Title: L-ascorbate peroxidase 1, cytosolic (APX1) in Oryza sativa

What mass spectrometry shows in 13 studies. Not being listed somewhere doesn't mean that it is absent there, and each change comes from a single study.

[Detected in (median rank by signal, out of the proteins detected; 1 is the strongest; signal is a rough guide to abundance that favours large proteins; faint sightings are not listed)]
- shoot (Oryza sativa with Rhizoctonia solani); no. 31 of 4300 (1 study)
- shoot; no. 33 of 4300 (1 study)
- seedling; no. 43 of 4200 (1 study)
- anther; no. 35 of 1700 (1 study)
- leaf (Oryza sativa with Schizotetranychus oryzae); no. 29 of 510 (1 study)
- leaf; no. 140 of 4500 (8 studies, middle half 79 to 250)
- cultured cells; no. 96 of 1900 (1 study)
- leaf (Oryza sativa with Magnaporthe oryzae); no. 420 of 2300 (1 study)
- seed; no. 3200 of 6000 (1 study)

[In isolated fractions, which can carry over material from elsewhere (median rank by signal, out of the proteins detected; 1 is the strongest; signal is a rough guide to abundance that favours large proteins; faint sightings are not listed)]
- leaf sheath, plasma membrane; no. 130 of 1900 (1 study)
- shoot, extracellular vesicles (Oryza sativa with Rhizoctonia solani); no. 180 of 3300 (1 study)
- shoot, extracellular vesicles; no. 230 of 3900 (1 study)
- leaf, plasma membrane; no. 210 of 2000 (1 study)
- etiolated seedling, plasma membrane; no. 330 of 1500 (1 study)

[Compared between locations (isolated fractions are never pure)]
- Oryza sativa | seed vs leaf | 42× lower (n=3)